tct-1 (Translationally-controlled tumor protein homolog), Caenorhabditis elegans [Q93573]

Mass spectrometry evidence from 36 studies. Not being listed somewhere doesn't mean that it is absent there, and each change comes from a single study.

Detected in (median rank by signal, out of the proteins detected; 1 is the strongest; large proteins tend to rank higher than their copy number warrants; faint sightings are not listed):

  larva — #47 of 3300 (1 study)
  whole body — #70 of 4900 (10 studies, middle half 47 to 86)
  whole animal — #66 of 4300 (5 studies, 8 to 180)
  L4 larva — #65 of 3800 (2 studies, 64 to 66)
  embryo — #55 of 1900 (1 study)
  whole worm — #54 of 1400 (1 study)
  gravid adult — #89 of 3400 (1 study)
  whole organism — #99 of 3800 (7 studies, 21 to 140)
  gonad — #81 of 2500 (1 study)
  intestine — #88 of 2100 (1 study)
  dauer larva — #110 of 3100 (1 study)
  young adult — #120 of 3000 (4 studies, 48 to 180)
  adult worm — #110 of 2100 (1 study)
  germline — #130 of 720 (1 study)

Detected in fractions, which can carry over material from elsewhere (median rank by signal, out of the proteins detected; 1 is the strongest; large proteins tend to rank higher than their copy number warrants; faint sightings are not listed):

  whole-animal lysate, soluble fraction — #59 of 4000 (1 study)
  larva, soluble fraction — #83 of 790 (1 study)
  L4 larva, mitochondria — #250 of 5900 (1 study)
  whole animal, insoluble fraction — #230 of 3900 (1 study)
  whole animal, polysomes — #240 of 2900 (1 study)
  whole-animal lysate, insoluble fraction — #430 of 2700 (1 study)

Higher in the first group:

  whole daf-2(e1370) mutant Caenorhabditis elegans larvae | L3 larvae (exiting dauer) vs dauer larvae | 2-fold (n=3)
  whole adult Caenorhabditis elegans worms fed E. coli HT115 | tif-1A RNAi vs control RNAi at adult day 12 | 1.6-fold (n=5)

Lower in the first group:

  insoluble protein aggregates from Caenorhabditis elegans | day 6 vs day 0, wild type | 2.5-fold (n=3)
  whole adult Caenorhabditis elegans worms fed E. coli HT115 | adult day 12 vs adult day 2, both control RNAi | 1.6-fold (n=5)